Title: Homo sapiens RPL13AP3 Putative ribosomal protein uL13-like

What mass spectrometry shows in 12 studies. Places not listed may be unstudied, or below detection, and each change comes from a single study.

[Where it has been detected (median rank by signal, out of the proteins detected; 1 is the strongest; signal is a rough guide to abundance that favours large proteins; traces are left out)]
* aortic smooth muscle cells: rank 110 of 5300 (1 study)
* spleen: rank 330 of 3200 (1 study)
* B-ALL cells: rank 280 of 1800 (1 study)
* neuroepithelial stem cells: rank 470 of 3200 (1 study)
* ventricular zone: rank 500 of 2600 (1 study)
* cortical plate: rank 520 of 2600 (1 study)
* urinary bladder: rank 920 of 4600 (1 study)
* neuroblastoma cells: rank 390 of 800 (1 study)
* Caki-1 cells: rank 660 of 2200 (1 study)
* differentiated neurons: rank 850 of 3200 (1 study)
* C-33 A cells: rank 700 of 1400 (1 study)
* prostate tumor xenograft: rank 770 of 1500 (1 study)
* ACH-3P cells: rank 1000 of 2600 (1 study)
* SiHa cells: rank 840 of 1400 (1 study)
* MO3.13 cells: rank 1300 of 2000 (1 study)
* mitral valve: rank 1700 of 3000 (1 study)

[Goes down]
* human neocortex-derived neuroepithelial stem cell cultures | 30 days of differentiation vs undifferentiated stem cells | 1.6x (n=3)
* human neocortex-derived neuroepithelial stem cell cultures | 120 days of differentiation vs undifferentiated stem cells | 1.7x (n=2)